## LRRC20 (leucine rich repeat containing 20), Equus caballus

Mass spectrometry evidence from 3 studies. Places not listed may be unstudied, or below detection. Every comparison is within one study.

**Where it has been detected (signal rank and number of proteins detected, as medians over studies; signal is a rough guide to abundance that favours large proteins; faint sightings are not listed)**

- right ventricle: #1300 of 4600 (1 study)
- left ventricle: #1300 of 3600 (2 studies, 1000 to 1500)
- right atrium: #1600 of 3900 (2 studies, 1500 to 1700)
- left atrium: #1500 of 3100 (3 studies, 1400 to 1500)